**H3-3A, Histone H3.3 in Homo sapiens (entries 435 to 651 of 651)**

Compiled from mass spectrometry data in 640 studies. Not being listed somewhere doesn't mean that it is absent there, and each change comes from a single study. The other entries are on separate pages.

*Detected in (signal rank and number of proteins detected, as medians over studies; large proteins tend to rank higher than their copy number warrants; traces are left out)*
  A549-hACE2 cells  rank 4300 of 6700 (1 study)
  iPSC-derived astrocytes (Homo sapiens with JC polyomavirus)  rank 4600 of 7600 (1 study)
  SNU-C5 cells  rank 4700 of 8000 (1 study)
  RC-K8 cells  rank 4700 of 7800 (1 study)
  SNU-C5 cells (Homo sapiens with Escherichia coli)  rank 5100 of 9100 (1 study)
  IMR-90 cells  rank 5300 of 8500 (1 study)
  1321N1 cells  rank 6100 of 11000 (1 study)

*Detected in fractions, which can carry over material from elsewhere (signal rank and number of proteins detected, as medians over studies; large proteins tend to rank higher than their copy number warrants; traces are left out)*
  kidney organoids, extracellular matrix  rank 3 of 3500 (1 study)
  U2OS cells, nucleus  rank 4 of 2300 (2 studies, 2 to 6)
  BLaER1 cells, chromatin  rank 7 of 4800 (1 study)
  U2OS cells, chromatin  rank 7 of 3600 (2 studies, 2 to 12)
  foreskin fibroblasts, nucleus  rank 8 of 4500 (1 study)
  cerebral cortex, microvessels  rank 11 of 6100 (1 study)
  lung, soluble fraction  rank 7 of 2300 (1 study)
  A549 cells, nucleus  rank 8 of 1500 (1 study)
  NCCIT cells, membranes  rank 17 of 3400 (1 study)
  IMR-5 cells, plasma membrane  rank 23 of 4500 (1 study)
  circulating angiogenic cells, culture medium  rank 13 of 1100 (1 study)
  Jurkat cells, extracellular vesicles  rank 17 of 1600 (1 study)
  kidney organoids, cellular fraction  rank 31 of 4100 (1 study)
  3D bone model, culture medium  rank 25 of 2300 (1 study)
  liver, RIPA-insoluble fraction  rank 21 of 1600 (1 study)
  C91/PL cells, virions (Homo sapiens with Human T-lymphotropic virus 1)  rank 25 of 2100 (1 study)
  liver, RIPA-soluble fraction  rank 26 of 2200 (1 study)
  lung, insoluble fraction  rank 26 of 1400 (1 study)
  HCT116 cells, nucleus  rank 41 of 3100 (2 studies, 25 to 57)
  H9 embryonic stem cells, acid extractome  rank 8 of 110 (1 study)
  bronchial epithelial cells, mucus  rank 65 of 4000 (1 study)
  NLF cells, plasma membrane  rank 72 of 4300 (1 study)
  endothelial cells, extracellular vesicles  rank 40 of 1100 (1 study)
  NB-EBC1 cells, plasma membrane  rank 86 of 5000 (1 study)
  brain microvessels, microvessels  rank 61 of 1600 (1 study)
  lung scaffold, decellularized extracellular matrix  rank 34 of 480 (1 study)
  ASC52telo cells, extracellular vesicles  rank 96 of 3700 (1 study)
  nasal epithelial cells, mucus  rank 100 of 4000 (1 study)
  THP-1 macrophages, culture medium  rank 58 of 1200 (1 study)
  kidney tubulointerstitium, cellular fraction  rank 77 of 2000 (1 study)
  T24 cells, extracellular matrix  rank 54 of 880 (1 study)
  kidney tubulointerstitium, extracellular matrix-enriched fraction  rank 84 of 1500 (1 study)
  Expi293F cells, extracellular vesicles  rank 140 of 2900 (1 study)
  HAP1 cells, nucleus  rank 150 of 2400 (1 study)
  glomerulus, extracellular matrix-enriched fraction  rank 110 of 1100 (1 study)
  SK-N-BE(2)-C cells, plasma membrane  rank 240 of 4900 (1 study)
  HCT116 cells, mitochondria  rank 180 of 2700 (1 study)
  stomach, ultrafiltrate fraction (<10 kDa)  rank 73 of 410 (1 study)
  UM-UC-3 cells, extracellular matrix  rank 94 of 650 (1 study)
  JEG-3 cells, extracellular vesicles  rank 150 of 1600 (1 study)
  SK-N-AS cells, plasma membrane  rank 250 of 4400 (1 study)
  cerebral cortex, sarkosyl-insoluble fraction  rank 180 of 1800 (1 study)
  NGP cells, plasma membrane  rank 310 of 5500 (1 study)
  liver, low-speed pellet  rank 260 of 3600 (1 study)
  SH-SY5Y cells, plasma membrane  rank 300 of 4600 (1 study)
  urine, extracellular vesicles  rank 160 of 1100 (3 studies, 140 to 280)
  omentum, extracellular matrix  rank 130 of 730 (1 study)
  K562 cells, mitochondria soluble fraction  rank 230 of 2200 (1 study)
  glomerulus, cellular fraction  rank 240 of 2300 (1 study)
  JEG-3 cells, extracellular vesicles (Homo sapiens with Zika virus)  rank 210 of 1600 (1 study)
  HEK293T cells, gel filtration complex fractions  rank 210 of 1500 (1 study)
  aortic valve, core matrisome extract  rank 150 of 740 (1 study)
  HD-MB03 cells, nucleus  rank 260 of 2200 (1 study)
  J82 cells, extracellular matrix  rank 120 of 430 (1 study)
  U937 cells, culture medium  rank 270 of 2100 (1 study)
  wound fluid, peptide fraction (<30 kDa filtrate)  rank 190 of 840 (1 study)
  KU812 cells, RNA-binding proteome  rank 240 of 1400 (1 study)
  HEK293T cells, REEP5-positive ER membrane vesicles  rank 420 of 3700 (1 study)
  fetal cortex cerebroids, cellular CHAPS-soluble fraction  rank 390 of 2700 (1 study)
  K562 cells, mitochondria insoluble fraction  rank 390 of 2700 (1 study)
  iPSC-derived cortical neurons, insoluble fraction  rank 460 of 3200 (1 study)
  liver, microsomes  rank 500 of 3800 (1 study)
  U2OS cells, mitochondria-enriched membranes  rank 500 of 3900 (1 study)
  lung, extracellular vesicles  rank 360 of 1800 (1 study)
  RPE-1 cells, cell-derived extracellular matrix  rank 300 of 1200 (1 study)
  SK-BR-3 cells, membranes  rank 430 of 2500 (1 study)
  dental pulp stem cells, culture medium  rank 420 of 2300 (1 study)
  ascites, extracellular vesicles  rank 340 of 1500 (1 study)
  HEK293T cells, microsomes  rank 740 of 6400 (1 study)
  carotid atherosclerotic plaque, extracellular vesicles  rank 310 of 1100 (1 study)
  SU-DHL-5 cells, chromatin  rank 570 of 3400 (1 study)
  HCT116 cells, membranes  rank 580 of 3100 (2 studies, 560 to 600)
  RPE1 cells, chromatin  rank 730 of 4600 (1 study)
  retina, lysis buffer extract  rank 770 of 4400 (1 study)
  MOLM-13 cells, mitochondria  rank 530 of 2100 (1 study)
  Caco-2 cells, membranes  rank 610 of 2600 (1 study)
  stomach, ultrafiltrate below 10 kDa  rank 490 of 1700 (1 study)
  K562 cells, mitochondria  rank 680 of 3100 (1 study)
  PNT2 cells, membranes  rank 670 of 3000 (1 study)
  adipocytes, mitochondria  rank 600 of 2000 (1 study)
  white matter, extracellular vesicles  rank 810 of 3500 (1 study)
  HEK293T cells, FUS droplets  rank 670 of 2400 (1 study)
  angular gyrus, Sarkosyl-soluble fraction  rank 970 of 4000 (1 study)

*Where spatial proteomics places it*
  chromatin  U2OS cells, CFBE41o- cells, A549 cells
  nucleus  U2OS cells, SGBS preadipocytes, iNeurons

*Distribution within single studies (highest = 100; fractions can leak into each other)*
  hCMEC/D3 cells crude membranes 100, HBMEC/ciB cells crude membranes 92, hCMEC/D3 cells plasma membrane 57, HBMEC/ciB cells plasma membrane 36
  cortical neurons 100, neural progenitor cells 45, induced pluripotent stem cells 23
  Kupffer cells 100, hepatocytes 61, liver sinusoidal endothelial cells 31, hepatic stellate cells 23
  induced pluripotent stem cells 100, HT-29 cells 46, RKO cells 29
  ML-2 cells 100, ME-1 cells 95, HL-60 cells 89, RS4;11 cells 86, down to SET-2 cells 17
  RPMI-7951 cells 100, SH-4 cells 83, A375 cells 57, G-361 cells 34, down to SK-MEL-3 cells 22
  lateral ganglionic eminence 100, medial ganglionic eminence 94, cerebral cortex 59, dorsal subventricular zone 53, down to spinal cord 13
  LPS141 cells 100, K562 cells 96, A431 cells 62, Jurkat cells 44
  fractions of neural stem cells: nucleus 100, cytosol 41, whole 28
  fractions of DiFi cells: heavy extracellular vesicles 100, non-vesicular fraction 18, extracellular vesicles 7

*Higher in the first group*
  human A549-ACE2 cells | tubercidin vs DMSO, SARS-CoV infected | 5.1-fold (n=4)
  extracellular vesicles from conditioned medium of human bone marrow mesenchymal stromal cells vs extracellular vesicles prepared from unconditioned platelet lysate-supplemented culture medium | active MSC-EV preparations vs platelet lysate EV control | 2.8-fold (n=3)
  primary chronic lymphocytic leukemia B cells from peripheral blood of patients, cultured ex vivo | 12 h after BCR stimulation vs before stimulation | 1.6-fold (n=6)
  primary chronic lymphocytic leukemia B cells from peripheral blood of patients, cultured ex vivo | 48 h after BCR stimulation vs before stimulation | 1.6-fold (n=6)
  cortical neurons differentiated from human induced pluripotent stem cells vs neural progenitor cells differentiated from human induced pluripotent stem cells | neurons vs neural progenitor cells | 2.1-fold (n=6)
  FACS-sorted erythroid cells from in vitro differentiation of human CD34+ hematopoietic stem and progenitor cells | polychromatophilic stage vs late basophilic stage | 2-fold (n=4)
  human imBMEP-A immortalized bone marrow erythroid progenitor cells | day 7 vs day 0 of differentiation | 4.2-fold (n=8)
  human iPSC-derived cardiomyocytes | day 60 vs day 5 of maturation, cTnC D65A mutant | 5.4-fold (n=3)
  formalin-fixed paraffin-embedded liver tissue from patients with hepatocellular carcinoma | lymphocyte-rich hepatocellular carcinoma vs adjacent normal tissue | 1.6-fold (n=13)
  RIPA-insoluble protein fraction of human liver tissue | severe alcohol-related hepatitis vs healthy liver | 3.3-fold (n=11)
  human MDA-MB-231 breast cancer cells | wild-type CXCR4 overexpression vs control | 1.8-fold (n=3)
  WHO grade I meningioma tumour tissue from patients | formalin-fixed paraffin-embedded vs fresh frozen preservation | 2-fold (n=8)
  mitochondria isolated from COX4I1-knockout human MOLM-13 leukemia cells | wild-type COX4I1 cDNA vs empty vector | 1.5-fold (n=3)
  human OE33 oesophageal adenocarcinoma cells | radioresistant OE33R vs parental radiosensitive OE33P | 2-fold (n=4)
  human ReNcell neural stem cells differentiated into neurons | day 3 vs day 0 of neuronal induction, 2D culture | 1.6-fold (n=2)
  human ReNcell neural stem cells differentiated into neurons | day 8 vs day 0 of neuronal induction, 2D culture | 1.6-fold (n=2)
  in vitro differentiated human SGBS adipocytes | 10 µM TBBPA vs DMSO (8 days) | 6.8-fold (n=4)
  in vitro differentiated human SGBS adipocytes | 10 µM TBBPS vs DMSO (8 days) | 1.7-fold (n=4)
  human SU-DHL-6 diffuse large B cell lymphoma cells | DOT1L inhibitor plus EZH2 inhibitor vs DMSO | 2.2-fold (n=4)
  chromatin fraction of human U2OS cells | H2O2 (20 min) vs untreated | 3.7-fold (n=4)
  chromatin fraction of human U2OS cells | H2O2 (60 min) vs untreated | 8-fold (n=4)

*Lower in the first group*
  human 22Rv1 prostate cancer cells vs human RWPE-1 benign prostate epithelial cells | 22Rv1 prostate cancer cells vs benign RWPE-1 cells, both in MEM | 4-fold (n=3)
  primary B cells isolated from human peripheral blood and cultured | EBV infection (2 days) vs uninfected | 1.9-fold (n=3)
  primary B cells isolated from human peripheral blood and cultured | EBV infection (4 days) vs uninfected | 8.9-fold (n=3)
  primary B cells isolated from human peripheral blood and cultured | EBV infection (7 days) vs uninfected | 14-fold (n=3)
  primary B cells isolated from human peripheral blood and cultured | EBV infection (14 days) vs uninfected | 16-fold (n=3)
  primary B cells isolated from human peripheral blood and cultured | EBV infection (28 days) vs uninfected | 17-fold (n=3)
  human BT-549 breast cancer cells vs human MCF-10A breast epithelial cells | BT-549 triple-negative breast cancer cells vs non-tumorigenic MCF-10A cells | 1.8-fold (n=9)
  human Calu-3 cells | SARS-CoV-2 infection (24 h) vs mock | 1.7-fold (n=3)
  chondrocytes freshly isolated from knee cartilage of people with osteoarthritis | high-grade (degraded) vs low-grade (intact) cartilage from the same patients | 1.4-fold (n=68)
  cultured human cells | STM METTL3 inhibitor vs DMSO | 1.4-fold (n=4)
  pan-cytokeratin-positive keratinocytes laser-microdissected from FFPE skin biopsies of people | toxic epidermal necrolysis vs healthy skin | 1.8-fold (n=5)
  microdissected parenchymal regions of pancreas from pancreatic ductal adenocarcinoma patients | neoplastic parenchyma vs histologically healthy acinar parenchyma | 3.4-fold (n=9)
  human HCT116 colorectal cancer cells | BRG1 knockout after 8 months vs early time point | 1.4-fold (n=2)
  human HEK293 cells | BI03058451 (1 µM, 24 h) vs DMSO | 4.2-fold (n=3)
  human HEK293 cells | cycloheximide (100 µg/ml, 24 h) vs DMSO | 3.8-fold (n=3)
  human HEK293 cells | CC-885 (1 µM, 24 h) vs DMSO | 3.3-fold (n=3)
  CD34-positive hematopoietic stem cells from mobilized peripheral blood of healthy donors, expanded in vitro | 14 days on 2D polystyrene vs day 0 | 3.2-fold (n=4)
  CD34-positive hematopoietic stem cells from mobilized peripheral blood of healthy donors, expanded in vitro | 14 days on 3D PDMS scaffolds vs day 0 | 2.3-fold (n=4)
  human Hs578T breast cancer cells | CD44 siRNA knockdown vs control | 1.3-fold (n=3)
  human HT-29 colorectal adenocarcinoma cells | 25 µM mitragynine (24 h) vs DMSO vehicle | 2.8-fold (n=5)
  human HT-29 colorectal adenocarcinoma cells | 50 µM mitragynine (24 h) vs DMSO vehicle | 3.8-fold (n=5)
  human Huh7 hepatoma cells | SARS-CoV infection (24 h) vs mock | 1.9-fold (n=3)
  human Huh7 hepatoma cells | SARS-CoV infection (48 h) vs mock | 1.8-fold (n=3)
  human IMR90 lung fibroblasts | replicative senescent vs proliferative cells | 2.7-fold (n=4)
  human H9 embryonic stem cell-derived induced neurons at day 12 of differentiation | FAM134C-GFP rescue vs double knockout without rescue | 1.4-fold (n=3)
  culture medium of human kidney PDGFRβ+ mesenchymal cells | TGF-β1 (96 h) vs untreated | 1.6-fold (n=3)
  human LNCaP prostate cancer cells vs human RWPE-1 benign prostate epithelial cells | LNCaP prostate cancer cells vs benign RWPE-1 cells, both in MEM | 6.1-fold (n=3)
  human MDA-MB-231 breast cancer cells | palbociclib (7 days) vs DMSO, in serum-containing medium | 5.2-fold (n=2)
  human MDA-MB-231 breast cancer cells | palbociclib (7 days) vs DMSO, serum-free medium for the last 24 h | 3.3-fold (n=3)
  serum-free culture medium of human MDA-MB-231 breast cancer cells | palbociclib (7 days) vs DMSO | 1.4-fold (n=3)
  human MDA-MB-231 breast cancer cells vs human MCF-10A breast epithelial cells | MDA-MB-231 triple-negative breast cancer cells vs non-tumorigenic MCF-10A cells | 1.7-fold (n=9)
  primary human myotubes differentiated in culture from skeletal muscle myoblasts in serum-free medium | IGF1 supplementation vs none, day 3 of differentiation | 1.6-fold (n=4)
  primary human myotubes differentiated in culture from skeletal muscle myoblasts in serum-free medium | IGF1 supplementation vs none, day 5 of differentiation | 1.8-fold (n=4)
  primary human myotubes differentiated in culture from skeletal muscle myoblasts in serum-free medium | IGF1 supplementation vs none, day 7 of differentiation | 1.8-fold (n=4)
  human PC3 prostate cancer cells vs human RWPE-1 benign prostate epithelial cells | PC3 prostate cancer cells vs benign RWPE-1 cells, both in MEM | 2.6-fold (n=3)
  human induced pluripotent stem cell-derived retinal pigment epithelium monolayers | 48 h after enzymatic dissociation vs undissociated monolayer | 1.4-fold (n=3)
  human RPE1 cells arrested in G1 with palbociclib | palbociclib 6 days vs 2 days | 1.5-fold (n=3)
  human RPE1 cells arrested in G1 with palbociclib | palbociclib alone (enlarged) vs palbociclib plus Torin1 for 6 days | 2.4-fold (n=3)
  human RPE1 cells arrested in G1 with palbociclib | enlarged cells vs contact-inhibited cells, both in palbociclib for 6 days | 1.9-fold (n=3)
  in vitro differentiated human SGBS adipocytes | 10 µM TBBPS vs DMSO (4 days) | 2-fold (n=4)
  pooled type II muscle fibers from skeletal muscle of women | 8 weeks of resistance training vs before training, type II fibers | 1.5-fold (n=12)
  full-thickness skin biopsies from leg wounds of healthy older adults | 2 days after wounding vs 1 day after wounding | 2.3-fold (n=14)
  full-thickness skin biopsies from leg wounds of healthy older adults | 7 days after wounding vs 1 day after wounding | 1.6-fold (n=14)
  human SK-N-BE2 neuroblastoma cells | VZV infection (30 h) vs uninfected | 1.7-fold (n=4)
  human SKOV3-IP1 ovarian cancer cells | 500 nM decitabine vs untreated | quantified only in control (n=3)
  formalin-fixed paraffin-embedded soft tissue sarcoma tumours from patients | leiomyosarcoma vs undifferentiated pleomorphic sarcoma | 2.7-fold (n=10)
  sonicate fluid from arthroplasty components removed at revision surgery from people | periprosthetic joint infection vs non-infectious arthroplasty failure | 1.8-fold (n=24)
  human U251 glioblastoma cells under continuous temozolomide treatment | temozolomide for 6 days vs untreated | 1.7-fold (n=5)
  culture supernatant of human U937 cells | TNF plus Smac mimetic plus IDN-6556 (3 h) vs untreated | 2.7-fold (n=4)
  culture supernatant of human U937 cells | IDN-6556 added to TNF plus Smac mimetic (3 h) | 4.3-fold (n=4)
  culture supernatant of human U937 cells | TNF plus Smac mimetic plus IDN-6556 (7 h) vs untreated | 3.6-fold (n=4)
  culture supernatant of human U937 cells | IDN-6556 added to TNF plus Smac mimetic (7 h) | 11-fold (n=4)
  tissue-engineered human veins | reconditioning with whole blood vs decellularized | 2.2-fold (n=15)
  human WI-38 fibroblast cells | aging vs control | 4.2-fold

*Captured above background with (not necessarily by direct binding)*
  human cerebrospinal fluid peptides in the flow-through of mixed-mode anion exchange glycopeptide enrichment | nanoparticle set A enrichment vs no nanoparticles | 9.8-fold (n=2)
  human cerebrospinal fluid peptides in the flow-through of mixed-mode anion exchange glycopeptide enrichment | nanoparticle set B enrichment vs no nanoparticles | 3.9-fold (n=2)
  anti-FLAG pull-downs from human DU145 cells | SpCas9-Flag pull-down vs negative control pull-down | 8.6-fold (n=3)
  streptavidin pull-downs of BioID-labelled proteins from human Flp-In T-REx 293 cells | PIH1D1 BioID vs EGFP BioID, with FBS | 2.8-fold (n=3)
  streptavidin pull-downs of BioID-labelled proteins from human Flp-In T-REx 293 cells | RPAP3 BioID vs EGFP BioID, with FBS | 3.1-fold (n=3)
  streptavidin pull-downs of BioID-labelled proteins from human Flp-In T-REx 293 cells | RPAP3 BioID vs EGFP BioID, starvation | 2.3-fold (n=3)
  streptavidin pull-downs from human HCT116 cells | RPN11-tag pull-down vs untagged wild-type control, both crosslinked | 2.7-fold (n=2)
  streptavidin-bead pull-downs from human HEK293T cell lysate | chromatosome (unmodified H1.2) pull-down vs empty beads | 8.6-fold (n=3)
  Af1521 macrodomain pull-downs from human HEK293T cells expressing YFP-PARP14 vs empty control-bead pull-downs from human HEK293T cells expressing YFP-PARP14 | Af1521 beads vs empty beads, with wild-type PARP14 expressed | 2.2-fold (n=5, technical repeats)
  native mononucleosome chromatin immunoprecipitates from human HEK293T cells | VPS72 antibody IP vs GFP antibody IP | 10-fold (n=2)
  His6-tagged bait pull-downs on m-IMAC columns from human MCF-7 cell lysate | His6-Max pull-down vs His6-GFP control pull-down | 4.1-fold (n=3, technical repeats)
  anti-tag immunoprecipitates from human neural stem cells | histone H3.3 wild-type pull-down vs control pull-down | 330-fold (n=3)
  anti-tag immunoprecipitates from human neural stem cells | histone H3.3 G34R pull-down vs control pull-down | 300-fold (n=2)

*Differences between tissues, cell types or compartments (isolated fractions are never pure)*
  Homo sapiens cerebrospinal fluid | extracellular vesicles vs input CSF | 4.1-fold higher (n=2, technical repeats)
  conditioned medium of human DiFi colorectal cancer cells | supermeres vs extracellular vesicle pellet, 2D culture | 3.1-fold lower (n=3)
  conditioned medium of human DiFi colorectal cancer cells grown in a 3D hollow-fiber bioreactor | heavy EVs vs small EVs | 18-fold higher (n=4)
  Homo sapiens foreskin fibroblasts | nuclear vs cytoplasmic fraction, mock-infected | 730-fold higher (n=3)
  Homo sapiens HBMEC/ciB cells | plasma membrane vs crude membrane in HBMEC/ciB cells | 2.1-fold lower (n=3)
  Homo sapiens hCMEC/D3 cells | plasma membrane vs crude membrane in hCMEC/D3 cells | 1.7-fold lower (n=3)
  human HEK293T cells expressing cleavable epitope-tagged SEC61b | microsomes vs cell lysate | 2.6-fold lower (n=3)
  Homo sapiens | hepatic stellate cells vs hepatocytes | 2.5-fold lower (n=3)
  Homo sapiens | HT-29 cells vs iPSCs | 2.2-fold lower (n=3)
  sorted cells of the IDH1-mutant astrocytoma-derived line LGG275 after growth factor withdrawal | CD44-negative GLAST-negative oligodendrocyte-like cells vs CD44-positive GLAST-positive astrocyte-like cells | 2-fold higher (n=3)
  Homo sapiens | liver sinusoidal endothelial cells vs hepatocytes | 1.9-fold lower (n=3)
  human neural stem cells | nucleus vs whole cell input | 3.5-fold higher (n=4)
  human neural stem cells | nucleus vs cytosol | 2.4-fold higher (n=4)
  Homo sapiens | ductal organoids vs exocrine tissue | 5.5-fold higher (n=2)
  Homo sapiens | RKO cells vs iPSCs | 3.2-fold lower (n=3)
  Homo sapiens | SCC-25 cells vs HSC-6 cells | 1.6-fold lower (n=3)
  Homo sapiens skeletal muscle | type II vs type I fibers, before training | 2-fold higher (n=12)
  Homo sapiens | tumor cell compartment vs stroma compartment, primary tumor | 8.4-fold higher (n=12)
  formalin-fixed paraffin-embedded mid-gestation human fetal brain tissue (14-16 gestational weeks) | spinal cord vs cerebral cortex | 4.4-fold lower (n=6)

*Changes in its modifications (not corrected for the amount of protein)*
  K116 ubiquitination (GlyGly-Lys) (P84243): human A549-ACE2 cells | SARS-CoV-2 infection (24 h) vs mock | 3.1-fold lower (n=4)
  K24 acetylation (P84243): human HAP1 cells | MS-275 (3 µM, 24 h) vs untreated | 1.7-fold higher (n=3)
  K28 acetylation (P84243): human HAP1 cells | MS-275 (3 µM, 24 h) vs untreated | 1.9-fold higher (n=3)
  K37 acetylation (P84243): human HAP1 cells | MS-275 (3 µM, 6 h) vs untreated | 1.5-fold lower (n=3)
  K37 acetylation (P84243): human HAP1 cells | MS-275 (3 µM, 24 h) vs untreated | 1.8-fold lower (n=3)
  S29 phosphorylation (P84243): human BL-2 Burkitt lymphoma cells | 30 min anti-IgM stimulation vs unstimulated, both with DMSO solvent | 3.6-fold lower (n=2)
  S29 phosphorylation (P84243): human PANC-1 pancreatic carcinoma cells | vvDD-IL2 vaccinia virus infection vs mock | 1.4-fold lower (n=4)
  S29 phosphorylation (P84243): human SW-480 colorectal adenocarcinoma cells | LB-100 (4 µM, 12 h) vs untreated | 6.5-fold higher (n=4)